## At5g44600 (S-adenosyl-L-methionine-dependent methyltransferases superfamily protein), Arabidopsis thaliana

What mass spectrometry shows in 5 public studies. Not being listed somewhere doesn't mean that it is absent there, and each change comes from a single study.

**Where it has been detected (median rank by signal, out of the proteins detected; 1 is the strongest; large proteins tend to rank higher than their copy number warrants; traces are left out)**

  seedling; #3200 of 5100 (2 studies, 2400 to 4000)
  whole plant; #5800 of 10000 (1 study)

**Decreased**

  ciaf1-1 mutant vs wild type Col-0 [leaves of mature rosette of Arabidopsis thaliana]: 1.5× (n=2)
  nitrogen starvation vs control with nitrogen, in atg5 knockout [Arabidopsis thaliana plants]: 4.5× (n=4)
  nitrogen starvation vs control with nitrogen, in atg7 knockout [Arabidopsis thaliana plants]: 3.9× (n=4)